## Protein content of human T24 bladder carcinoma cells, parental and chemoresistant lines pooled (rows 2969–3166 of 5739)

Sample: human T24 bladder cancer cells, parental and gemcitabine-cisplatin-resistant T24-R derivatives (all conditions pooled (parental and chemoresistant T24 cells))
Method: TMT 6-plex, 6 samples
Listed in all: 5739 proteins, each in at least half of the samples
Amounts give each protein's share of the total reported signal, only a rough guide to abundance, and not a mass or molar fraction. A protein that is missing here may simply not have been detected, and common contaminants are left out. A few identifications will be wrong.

2969. FCHSD1 [79 ppm]
2970. DCXR [79 ppm]
2971. Q1WIR0, Phosphatidylinositol-4,5-bisphosphate 3-kinase [79 ppm]
2972. ITSN2 [78 ppm]
2973. MRPL4 [78 ppm]
2974. SLCO4A1 [78 ppm]
2975. NIPSNAP2 [78 ppm]
2976. EP400 [78 ppm]
2977. RAPH1 [78 ppm]
2978. RPL15 [78 ppm]
2979. HDHD5 [78 ppm]
2980. TOMM20 [78 ppm]
2981. CCS [78 ppm]
2982. KIF20A [78 ppm]
2983. AKR7A2 [78 ppm]
2984. IDH3G [78 ppm]
2985. TDP1 [78 ppm]
2986. A8K1Z3, cDNA FLJ75002, highly similar to Homo sapiens, neural cell expressed,developmentally down-regulated gene 1 [78 ppm]
2987. OS9 [78 ppm]
2988. ABT1 [78 ppm]
2989. GMDS [78 ppm]
2990. GFM2 [78 ppm]
2991. SCAMP1 [78 ppm]
2992. ALG1 [78 ppm]
2993. KIF1B [78 ppm]
2994. MCRIP1 [78 ppm]
2995. QTRT2 [78 ppm]
2996. VPS51 [78 ppm]
2997. ANKRD17 [78 ppm]
2998. GABARAPL2 [78 ppm]
2999. INTS8 [78 ppm]
3000. SUDS3 [78 ppm]
3001. NR3C1 [78 ppm]
3002. B4DI08, cDNA FLJ60091, highly similar to Hypoxia-inducible factor 1 alpha inhibitor [77 ppm]
3003. TRIM56 [77 ppm]
3004. HS1BP3 [77 ppm]
3005. A8K594, cDNA FLJ77256, highly similar to Homo sapiens SH3-domain binding protein 4 (SH3BP4), mRNA [77 ppm]
3006. SRPK2 [77 ppm]
3007. GGH [77 ppm]
3008. COPS7A [77 ppm]
3009. CAPNS1 [77 ppm]
3010. ALDH16A1 [77 ppm]
3011. B2R749, cDNA, FLJ93285, highly similar to Homo sapiens cell division cycle associated 3 (CDCA3), mRNA [77 ppm]
3012. TOM1L1 [77 ppm]
3013. PURA [77 ppm]
3014. MORC2 [77 ppm]
3015. AARSD1 [77 ppm]
3016. BET1L [77 ppm]
3017. ITSN1 [77 ppm]
3018. ZFC3H1 [77 ppm]
3019. GSTK1 [77 ppm]
3020. MRPS17 [77 ppm]
3021. RRAGA [77 ppm]
3022. PYM1 [77 ppm]
3023. HZGJ [77 ppm]
3024. GNPNAT1 [77 ppm]
3025. TBC1D24 [77 ppm]
3026. UIMC1 [77 ppm]
3027. SMG6 [77 ppm]
3028. COG5 [77 ppm]
3029. A8K3Y8, Protein MEMO1 [77 ppm]
3030. TMEM70 [77 ppm]
3031. HSD17B11 [77 ppm]
3032. A0A590UK80, Lethal(3)malignant brain tumor-like protein 1 [77 ppm]
3033. TIMM8A [77 ppm]
3034. RPL37 [76 ppm]
3035. ARRB1 [76 ppm]
3036. RHOT2 [76 ppm]
3037. MAPK14 [76 ppm]
3038. FLCN [76 ppm]
3039. FAHD2A [76 ppm]
3040. S100A2 [76 ppm]
3041. DMAP1 [76 ppm]
3042. MYO5A [76 ppm]
3043. PSM8 [76 ppm]
3044. B2RC06, Aurora kinase [76 ppm]
3045. B3KNL8, Alpha-1,3/1,6-mannosyltransferase ALG2 [76 ppm]
3046. ANKMY2 [76 ppm]
3047. GPRIN1 [76 ppm]
3048. COIL [76 ppm]
3049. STX6 [76 ppm]
3050. GOSR2 [76 ppm]
3051. CSTF2T [76 ppm]
3052. FGF2 [76 ppm]
3053. GCDH [76 ppm]
3054. PEX3 [76 ppm]
3055. LRRC8E [76 ppm]
3056. A8K2S7, Ubiquitin-associated domain-containing protein 2 [76 ppm]
3057. CTSC [76 ppm]
3058. RPS29 [76 ppm]
3059. GLMN [76 ppm]
3060. LSM7 [76 ppm]
3061. AFG2B [76 ppm]
3062. MKRN2 [76 ppm]
3063. COG6 [75 ppm]
3064. AURKA [75 ppm]
3065. CKS1B [75 ppm]
3066. POLR2D [75 ppm]
3067. PPP1CA [75 ppm]
3068. Q59E97, Galectin [75 ppm]
3069. YES1 [75 ppm]
3070. C8orf33 [75 ppm]
3071. REEP3 [75 ppm]
3072. UNC119B [75 ppm]
3073. ACAD8 [75 ppm]
3074. DHRS4 [75 ppm]
3075. CCDC85C [75 ppm]
3076. EIF2AK4 [75 ppm]
3077. CYB5R1 [75 ppm]
3078. GCSH [75 ppm]
3079. A0A384NY64, Epididymis secretory sperm binding protein [75 ppm]
3080. SLC12A7 [75 ppm]
3081. A0A140VJL0, 3-hydroxyisobutyryl-CoA hydrolase, mitochondrial [75 ppm]
3082. SENP3 [75 ppm]
3083. MICAL1 [74 ppm]
3084. B4E0K0, cDNA FLJ52820, highly similar to Nucleoporin p58/p45 [74 ppm]
3085. MIER1 [74 ppm]
3086. UBXN4 [74 ppm]
3087. hCG_2027080 [74 ppm]
3088. RRP7A [74 ppm]
3089. SMARCD2 [74 ppm]
3090. CXXC1 [74 ppm]
3091. SPEN [74 ppm]
3092. SPAST [74 ppm]
3093. TMEM97 [74 ppm]
3094. ARHGAP5 [74 ppm]
3095. B2R747, cDNA, FLJ93281, highly similar to Homo sapiens calcium/calmodulin-dependent protein kinase IV (CAMK4), mRNA [74 ppm]
3096. REPS1 [74 ppm]
3097. FUNDC2 [74 ppm]
3098. PDCD2 [74 ppm]
3099. A0A6Q8PF18, Tripartite motif-containing protein 2 [74 ppm]
3100. PPFIBP1 [74 ppm]
3101. SPIN [74 ppm]
3102. SF4 [74 ppm]
3103. Q59ET9, Mevalonate kinase [74 ppm]
3104. SLC30A1 [74 ppm]
3105. JPT2 [73 ppm]
3106. RHOA [73 ppm]
3107. MAP2K1 [73 ppm]
3108. POLR1E [73 ppm]
3109. THYN1 [73 ppm]
3110. ACAP2 [73 ppm]
3111. YTHDF2 [73 ppm]
3112. NCAPH2 [73 ppm]
3113. MED16 [73 ppm]
3114. TIMM9 [73 ppm]
3115. B3KPD3, cDNA FLJ31633 fis, clone NT2RI2003407, highly similar to Inner centromere protein [73 ppm]
3116. POLA2 [73 ppm]
3117. IKBKB [73 ppm]
3118. INTS7 [73 ppm]
3119. DPH5 [73 ppm]
3120. TFCP2 [73 ppm]
3121. LYN [73 ppm]
3122. CAMSAP1 [73 ppm]
3123. NOL10 [73 ppm]
3124. YJU2 [72 ppm]
3125. SCRN2 [72 ppm]
3126. NDUFA3 [72 ppm]
3127. TBC1D23 [72 ppm]
3128. SNX3 [72 ppm]
3129. L2HGDH [72 ppm]
3130. RBBP6 [72 ppm]
3131. POGLUT2 [72 ppm]
3132. KIF5C [72 ppm]
3133. THOC6 [72 ppm]
3134. MRPS28 [72 ppm]
3135. SSU72 [72 ppm]
3136. PIGT [72 ppm]
3137. MYO1D [72 ppm]
3138. FAHD1 [72 ppm]
3139. RLIG1 [72 ppm]
3140. SLC26A2 [72 ppm]
3141. TGOLN2 [72 ppm]
3142. TMEM263 [72 ppm]
3143. PIN4 [72 ppm]
3144. OSBPL1A [72 ppm]
3145. SEC11A [72 ppm]
3146. PSTPIP2 [72 ppm]
3147. IMP4 [72 ppm]
3148. HMGA2 [72 ppm]
3149. KDM5C [72 ppm]
3150. POLE3 [71 ppm]
3151. ABHD12 [71 ppm]
3152. SPOUT1 [71 ppm]
3153. FAM136A [71 ppm]
3154. NT5DC3 [71 ppm]
3155. CDC26 [71 ppm]
3156. LOXL2 [71 ppm]
3157. BUD13 [71 ppm]
3158. ENOPH1 [71 ppm]
3159. CASP3 [71 ppm]
3160. WASHC3 [71 ppm]
3161. RGS10 [71 ppm]
3162. B2RC50, cDNA, FLJ95853, highly similar to Homo sapiens exosome component Rrp46 (RRP46), mRNA [71 ppm]
3163. OSGEP [71 ppm]
3164. RAB32 [71 ppm]
3165. B2R928, Non-specific serine/threonine protein kinase [71 ppm]
3166. MIX23 [71 ppm]